## Scrn3 – Secernin-3, Mus musculus

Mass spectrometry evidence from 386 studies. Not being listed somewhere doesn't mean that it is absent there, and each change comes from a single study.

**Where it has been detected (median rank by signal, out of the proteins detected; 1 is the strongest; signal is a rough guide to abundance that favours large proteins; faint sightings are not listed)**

- rectus femoris muscle: no. 220 of 2700 (1 study)
- dentate gyrus granule cell layer: no. 450 of 3700 (1 study)
- hippocampal CA pyramidal cell layer: no. 450 of 3800 (1 study)
- quadriceps muscle: no. 450 of 3100 (3 studies, 370 to 520)
- extensor digitorum longus muscle: no. 570 of 3400 (2 studies, 560 to 590)
- muscle: no. 600 of 3500 (3 studies, 510 to 680)
- triceps brachii muscle: no. 460 of 2000 (1 study)
- skeletal muscle: no. 620 of 3200 (16 studies, middle half 490 to 800)
- soleus muscle: no. 720 of 4200 (7 studies, 420 to 940)
- reticulocytes: no. 500 of 2000 (1 study)
- gastrocnemius muscle: no. 620 of 3100 (6 studies, 460 to 690)
- midbrain: no. 820 of 5100 (1 study)
- mini-oocytes: no. 960 of 6000 (1 study)
- cortex: no. 840 of 3400 (4 studies, 310 to 1700)
- diaphragm: no. 1100 of 6100 (1 study)
- peripheral nerve: no. 850 of 2900 (1 study)
- nucleus accumbens: no. 1200 of 5400 (1 study)
- tibialis anterior muscle: no. 760 of 2000 (3 studies, 650 to 1200)
- lung fibroblasts: no. 1500 of 7100 (1 study)
- sciatic nerve: no. 1400 of 6400 (5 studies, 1000 to 2600)
- heart infarct border zone: no. 970 of 2900 (1 study)
- hypothalamus: no. 1400 of 6200 (6 studies, 980 to 2600)
- spinal cord: no. 1100 of 3500 (3 studies, 920 to 1400)
- heart left ventricle: no. 1300 of 4600 (4 studies, 830 to 2200)
- liver: no. 1300 of 5100 (79 studies, middle half 1100 to 1600)
- podocytes: no. 1600 of 7400 (1 study)
- thalamus: no. 1800 of 8800 (1 study)
- heart: no. 1300 of 4200 (26 studies, middle half 1100 to 1600)
- right ventricle: no. 1400 of 4800 (4 studies, 1300 to 1800)
- left ventricle: no. 1400 of 4700 (6 studies, 1200 to 1700)
- glomeruli: no. 2000 of 9700 (1 study)
- nucleus pulposus: no. 1300 of 4300 (1 study)
- cerebellum: no. 1500 of 5500 (9 studies, middle half 1300 to 3000)
- ventral tegmental area: no. 1200 of 3200 (1 study)
- striatum: no. 1600 of 5700 (7 studies, 880 to 3100)
- brain: no. 1500 of 5100 (39 studies, middle half 1300 to 1900)
- corpus callosum: no. 1600 of 5100 (2 studies)
- retina: no. 1500 of 4500 (9 studies, middle half 1200 to 2200)
- bone marrow: no. 1700 of 6200 (3 studies, 1500 to 3500)
- subcutaneous adipose tissue: no. 1800 of 6200 (2 studies, 1700 to 1800)
- flexor digitorum brevis muscle: no. 910 of 1700 (1 study)
- cerebral cortex: no. 1800 of 6300 (11 studies, middle half 1400 to 2500)
- left atrium: no. 1700 of 5300 (2 studies, 1600 to 1700)
- neural retina: no. 1800 of 6200 (2 studies, 1400 to 2300)
- right atrium: no. 1700 of 5500 (2 studies)
- visceral adipose tissue: no. 1900 of 6300 (2 studies, 1800 to 2000)
- muscle-tendon junction: no. 1400 of 3400 (1 study)
- forebrain: no. 2200 of 7600 (1 study)
- lens fiber cells: no. 1200 of 2300 (1 study)
- hippocampus: no. 1700 of 4500 (35 studies, middle half 1400 to 2200)
- dorsal root ganglion: no. 2300 of 7900 (3 studies, 1900 to 2600)
- Ba/F3 cells: no. 1900 of 4900 (1 study)
- full-grown oocytes: no. 1800 of 4200 (1 study)
- gonadal adipose tissue: no. 2200 of 6400 (1 study)
- blood myeloid cells: no. 2200 of 6000 (1 study)
- spleen: no. 2400 of 7000 (10 studies, middle half 1700 to 2900)
- kidney: no. 2200 of 5800 (20 studies, middle half 1700 to 2400)
- lung: no. 2300 of 6300 (13 studies, middle half 2000 to 3300)
- brown adipose tissue: no. 2000 of 4700 (8 studies, middle half 1600 to 2200)
- blood plasma: no. 1300 of 1900 (2 studies, 980 to 1600)
- pancreatic islets: no. 2300 of 5900 (5 studies, 1500 to 3500)
- primary hepatocytes: no. 2100 of 4900 (2 studies, 1700 to 2600)
- prefrontal cortex: no. 2300 of 5600 (4 studies, 1900 to 2800)
- motor cortex: no. 1400 of 2100 (1 study)
- microglia: no. 2500 of 6100 (8 studies, middle half 2100 to 3100)
- neuroblastoma tumor: no. 2900 of 8200 (2 studies, 2000 to 3800)
- muscle stem cells: no. 2500 of 5900 (2 studies, 2400 to 2500)
- frontal cortex: no. 2400 of 5400 (2 studies, 1600 to 3200)
- iKras PDAC cells: no. 2300 of 5100 (1 study)
- tendon: no. 2000 of 3600 (1 study)
- oocytes and preimplantation embryos: no. 1700 of 2600 (1 study)
- cancer-associated fibroblasts: no. 2500 of 5500 (1 study)
- hepatocytes: no. 2300 of 4900 (4 studies, 1100 to 4200)
- kidney tubules: no. 2600 of 6100 (2 studies, 2400 to 2800)
- brain endothelial cells: no. 2500 of 5500 (3 studies, 2100 to 3800)
- olfactory bulb: no. 2300 of 4800 (2 studies, 1000 to 3600)
- subcutaneous white adipose tissue: no. 2800 of 7100 (2 studies, 2300 to 3300)
- Hepa 1-6 cells: no. 2700 of 6100 (2 studies, 2700 to 2800)
- cardiomyocytes: no. 2700 of 5800 (2 studies, 1500 to 3800)
- aorta: no. 2300 of 4200 (2 studies, 1300 to 3400)
- peritoneal macrophages: no. 3100 of 6800 (1 study)
- kidney glomerulus: no. 3500 of 8800 (1 study)
- epididymal white adipose tissue: no. 3000 of 6200 (3 studies, 2500 to 3200)
- pancreas: no. 3300 of 7400 (2 studies, 2800 to 3800)
- skin fibroblasts: no. 2800 of 5400 (1 study)
- ML-1 cells: no. 3300 of 7100 (1 study)
- cortico-hippocampal neurons: no. 2400 of 3800 (1 study)
- testis: no. 3400 of 7200 (3 studies, 1000 to 4100)
- large intestine: no. 3400 of 7300 (1 study)
- immortalized bone marrow-derived macrophages: no. 2800 of 4800 (2 studies, 2600 to 3000)
- mammary xenograft tumor (Homo sapiens with Mus musculus): no. 3700 of 8100 (1 study)
- adipose tissue: no. 3300 of 6500 (1 study)
- C2C12 cells: no. 3600 of 7200 (1 study)
- thoracic aorta: no. 3800 of 7900 (1 study)
- Hoxb8-derived neutrophils: no. 2700 of 3900 (1 study)
- astrocytes: no. 3600 of 6800 (2 studies, 3300 to 3800)
- round spermatids: no. 3600 of 7000 (1 study)
- tenocytes: no. 3400 of 6200 (1 study)
- femur: no. 3400 of 6200 (1 study)
- calvarial osteoblasts: no. 3100 of 4800 (1 study)
- forearm bone: no. 3600 of 6400 (1 study)
- pelvis: no. 3500 of 6100 (1 study)
- pericytes: no. 3200 of 5000 (1 study)
- lung tumor: no. 3000 of 4400 (1 study)
- cultured hippocampal neurons: no. 3100 of 4400 (1 study)
- cortical astrocytes: no. 3800 of 6500 (1 study)
- calvaria: no. 3100 of 4600 (1 study)
- LLC cells: no. 3500 of 5500 (1 study)
- bEnd.3 cells: no. 3500 of 5600 (1 study)
- embryonic fibroblasts: no. 4400 of 8300 (4 studies, 3700 to 5100)
- B16 cells: no. 3600 of 5600 (1 study)
- MIN6 cells: no. 4400 of 8300 (1 study)
- BV-2 cells: no. 4400 of 8100 (1 study)
- ovary: no. 4400 of 7900 (1 study)
- small intestine: no. 3500 of 5200 (1 study)
- B cells: no. 3900 of 6000 (1 study)
- spermatocytes: no. 4200 of 7000 (1 study)
- hippocampal graft (Homo sapiens with Mus musculus): no. 4500 of 7600 (1 study)
- cultured microglia: no. 4300 of 7000 (1 study)
- paw skin: no. 4300 of 6900 (2 studies, 4200 to 4400)
- hippocampal neurons: no. 4500 of 7300 (2 studies, 4000 to 4900)
- CGR8 cells: no. 4100 of 6000 (1 study)
- IMG microglial cells: no. 4900 of 8100 (1 study)
- glomerulus: no. 4600 of 7200 (2 studies, 3500 to 5700)
- bone marrow-derived macrophages: no. 4200 of 6100 (1 study)
- gonadal white adipocytes: no. 4800 of 7600 (1 study)
- stomach: no. 4900 of 7700 (3 studies, 3500 to 5200)
- spermatogonia: no. 4900 of 7300 (1 study)
- embryo head: no. 5100 of 7400 (1 study)
- primary neurons: no. 6000 of 9200 (1 study)

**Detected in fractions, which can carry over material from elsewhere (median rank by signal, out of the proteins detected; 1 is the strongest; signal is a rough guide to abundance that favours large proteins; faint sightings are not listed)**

- triceps brachii muscle, soluble fraction: no. 200 of 720 (1 study)
- gastrocnemius muscle, soluble fraction: no. 520 of 4300 (1 study)
- skeletal muscle, cytosol: no. 350 of 1500 (1 study)
- hippocampus, cytosol: no. 1100 of 7800 (1 study)
- cerebral cortex, cytosol: no. 1200 of 8200 (1 study)
- skeletal muscle, soluble fraction: no. 770 of 3100 (1 study)
- liver, cytoplasm: no. 1200 of 6600 (1 study)
- striatum, synaptosomes: no. 1700 of 7800 (1 study)
- heart left ventricle, soluble fraction: no. 1600 of 5500 (1 study)
- cerebral cortex, synaptosomes: no. 2100 of 8100 (1 study)
- hippocampus, synaptosomes: no. 2300 of 8100 (1 study)

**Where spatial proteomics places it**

- cytoplasm: liver

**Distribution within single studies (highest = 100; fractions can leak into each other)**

- microglia 100, BV-2 cells 17, cultured microglia 15
- skeletal muscle 100, heart 37, brain 22, kidney 19, down to small intestine 5
- sciatic nerve 100, dorsal spinal cord 79, dorsal root ganglion 39, paw skin 16

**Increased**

- primary B cells from mouse lymph nodes, activated in culture; rapamycin vs no rapamycin, both with anti-IgM + anti-CD40 + IL-4: 2.8x (n=3)
- primary B cells from mouse lymph nodes; MYCi361 vs untreated, both activated: 1.6x (n=3)
- brain of C57BL/6J mice; 4 weeks vs 1 week of age: 6.3x (n=9)
- neutrophils differentiated from mouse Hoxb8 cells for 4 days vs mouse Hoxb8 cell-derived progenitors, before differentiation; day 4 neutrophils vs day 0 progenitors, control cells: 2.1x (n=3)
- kidney of C57BL/6J mice; 4 weeks vs 1 week of age: 2.1x (n=10)
- whole lenses of postnatal day 30 C57BL/6J mice vs whole lenses of postnatal day 1 C57BL/6J mice; postnatal day 30 vs postnatal day 1, wild type: 1.7x (n=3)
- liver of C57BL/6J mice; 4 weeks vs 1 week of age: 1.8x (n=10)
- oocyte-like cells (mini-oocytes) induced in culture from mouse embryonic stem cells vs fully grown oocytes collected from ovaries of mice; 4F mini-oocytes (day 21) vs in vivo fully grown oocytes: 3.3x (n=3)
- oocyte-like cells (mini-oocytes) induced in culture from mouse embryonic stem cells vs fully grown oocytes collected from ovaries of mice; 8F mini-oocytes (day 21) vs in vivo fully grown oocytes: 2.8x (n=3)
- sciatic nerve of C57BL/6J mice; 14-week-old vs 4-week-old females: 1.9x (n=3)

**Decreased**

- primary B cells from mouse lymph nodes, activated in culture; LPS + IL-4 stimulation vs naive: 3.8x (n=3)
- primary B cells from mouse lymph nodes; activated vs naive: 2.4x (n=3)
- CD19+ B cells sorted from lymph nodes of adult C57BL/6 mice; LPS and IL-4 (24 h) vs naive: 2.3x (n=3)
- B cells purified from lymph nodes of adult C57BL/6 mice; anti-CD40 (40 h) vs naive: 2.9x (n=3)
- B cells purified from lymph nodes of adult C57BL/6 mice; anti-CD40 + IL-4 (40 h) vs naive: 7x (n=3)
- B cells purified from lymph nodes of adult C57BL/6 mice; anti-IgM (40 h) vs naive: 5.1x (n=3)
- B cells purified from lymph nodes of adult C57BL/6 mice; anti-IgM + anti-CD40 (40 h) vs naive: 7.3x (n=3); this study has 2 more such comparisons
- primary CD4+ T cells from mice transduced with an empty vector; CD3/CD28 activation for 24 h vs non-stimulated, empty vector: 1.8x (n=4)
- primary CD4+ T cells from mice transduced with an empty vector; CD3/CD28 activation for 48 h vs non-stimulated, empty vector: 2.5x (n=4)
- CD8+ T cells from wild-type mice; CD3/CD28 stimulation for 48 h vs not stimulated, Foxk1 knockout: 2.2x (n=4)
- distal colon of mice; treated vs untreated: 1.8x (n=8)
- mouse embryonic fibroblasts and early iPSC colonies during reprogramming with Yamanaka factors; CYLD-deficient vs wild-type, day 3 of reprogramming: 2.3x (n=3)
- forepaws of mice; RDEB vs wild type, 3-4 weeks old: quantified only in WT 4 wk (n=3)
- gastrocnemius muscle of adult male mice; COX10 knockout vs wild type: 2.3x (n=3)
- hearts of mice; Rbm20-R636Q homozygous (DCM) vs wild type, both given PBS: 2.1x (n=4)
- NP-40 soluble fraction of left ventricles of 14-17 week old mice; Rbm20 R636Q knock-in vs wild type: 1.4x (n=6)
- immortalized bone-marrow-derived macrophages from mice; Pam3CSK4 priming then transfected Kdo2-lipid A vs untreated: 2x (n=3)
- kidney of male mice; ischemia-reperfusion injury vs sham, both on control diet: 1.5x (n=3)
- liver of 1-year-old mice; Fbxl4 knockout vs wild type: 1.3x (n=3)
- liver of male C57BL/6 mice; CCl4 vs olive oil control: 1.5x (n=3)
- livers of adult female mice after 24 h fasting; hepatocyte Tsc1 knockout with RagA GTP vs wild type: 1.9x (n=4)
- liver of aged male C57BL/6J mice; polypharmacy vs untreated control: 1.5x (n=8)
- liver of mice; liver-specific Lonp1 knockout vs wild type: 1.9x (n=3)
- quiescent primary lung fibroblasts from mice, grown to confluence in culture; 32 °C vs 37 °C, both in 350 mOsm/l medium: 1.3x (n=2)
- CD11b-positive microglia isolated from cerebrum of mice; APP NL-G-F knock-in vs wild type, 12 months old: 1.7x (n=3)
- pancreatic islets of female mice; beta-cell Vps41 knockout vs floxed control: 1.5x (n=3)
- sorted blood reticulocytes of mice; Maea conditional knockout (Vav1-Cre) vs wild type: 1.3x (n=2)

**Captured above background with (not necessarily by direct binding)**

- streptavidin pull-downs from medial forebrain bundle of adult mice with APEX2 expressed in dopaminergic neurons; APEX2 labeling vs APEX2-negative control: quantified only in MFB APEX2 (n=4)
- streptavidin pull-downs from plantar paw skin of adult mice fed biotin water; Advillin-Cre TurboID vs Cre-negative control, both given biotin water: quantified only in TurboID peripheral terminals (n=9)
- streptavidin pull-downs from striatum of adult mice with APEX2 expressed in dopaminergic neurons; APEX2 labeling vs APEX2-negative control: quantified only in Str APEX2 (n=4)
- streptavidin pull-downs of APEX2-biotinylated proteins from the striatum of adult mice with Anxa1-Cre-targeted dopamine axons; Anxa1-Cre APEX2 pull-down vs Cre-negative control, Lrrk2 G2019S vehicle: 9x (n=3)
- streptavidin pull-downs from ventral midbrain of adult mice with APEX2 expressed in dopaminergic neurons; APEX2 labeling vs APEX2-negative control: quantified only in VM APEX2 (n=4)

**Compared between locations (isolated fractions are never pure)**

- Mus musculus; isolated brain endothelial cells vs full brain tissue: 3.7x lower (n=4)
- Mus musculus; dorsal spinal cord vs dorsal root ganglia: 2x higher (n=6)
- Mus musculus nuclear extract; kidney vs liver, ZT10: 2.9x lower (n=3)
- heart tissue of mice; left atrium vs left ventricle: 1.6x lower (n=3)
- Mus musculus; liver vs brain: 1.4x higher (n=2)
- Mus musculus; liver vs brain: 1.5x higher (n=2)
- Mus musculus nuclear extract; lung vs liver, ZT7: 1.7x higher (n=3)
- Mus musculus nuclear extract; lung vs liver, ZT10: 2.6x lower (n=3)
- heart tissue of mice; right atrium vs right ventricle: 1.7x lower (n=3)